Klhl25 (Kelch-like protein 25) in Rattus norvegicus

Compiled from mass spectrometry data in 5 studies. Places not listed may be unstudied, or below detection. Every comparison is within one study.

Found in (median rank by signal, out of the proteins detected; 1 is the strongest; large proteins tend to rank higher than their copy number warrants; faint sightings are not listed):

  kidney	#3400 of 7600 (2 studies, 2100 to 4600)
  INS-1E cells	#4600 of 10000 (1 study)
  primitive heart tube	#4200 of 7100 (1 study)
  heart primordium	#4900 of 7200 (1 study)

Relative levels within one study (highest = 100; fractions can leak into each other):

  fractions of INS-1E cells: cytoplasm 100, whole 35, nucleus 7, membranes 6

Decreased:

  thapsigargin 200 nM (24 h) vs untreated — rat INS-1E insulinoma cells — 1.5x (n=2)

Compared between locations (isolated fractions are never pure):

  cytoplasm vs total lysate — Rattus norvegicus INS-1E cells — 2.1x higher (n=3)
  membrane fraction vs total lysate — Rattus norvegicus INS-1E cells — 7.2x lower (n=3)
  nucleus vs total lysate — Rattus norvegicus INS-1E cells — 5x lower (n=3)